ARFGEF2, ADP ribosylation factor guanine nucleotide exchange factor 2 in Sus scrofa

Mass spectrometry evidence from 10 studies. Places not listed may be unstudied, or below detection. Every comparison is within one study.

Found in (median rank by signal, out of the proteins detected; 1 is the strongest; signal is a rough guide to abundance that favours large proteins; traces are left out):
  oocytes: rank 930 of 1700 (1 study)
  sperm: rank 1000 of 1800 (1 study)
  pituitary gland: rank 2300 of 6400 (1 study)
  liver: rank 2500 of 5600 (1 study)
  duodenum: rank 2000 of 3500 (1 study)
  pancreas: rank 2900 of 6500 (2 studies, 2600 to 3100)
  caudate nucleus: rank 2600 of 5100 (1 study)
  cerebral cortex: rank 2900 of 4600 (1 study)
  pancreatic ductal organoids: rank 4200 of 8300 (1 study)
  lung: rank 3200 of 4600 (1 study)